A0A0K8RLV6 – putative 40s ribosomal protein s16 in Ixodes ricinus

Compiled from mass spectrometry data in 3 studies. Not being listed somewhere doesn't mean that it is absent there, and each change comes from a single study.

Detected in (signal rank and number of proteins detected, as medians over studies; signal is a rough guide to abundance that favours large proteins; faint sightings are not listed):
midgut: no. 250 of 820 (3 studies, 220 to 300)

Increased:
midgut of adult female Ixodes ricinus ticks; 1 day of feeding vs unfed: 1.6x (n=3)
midgut of adult female Ixodes ricinus ticks; 3 days of feeding vs unfed: 1.6x (n=3)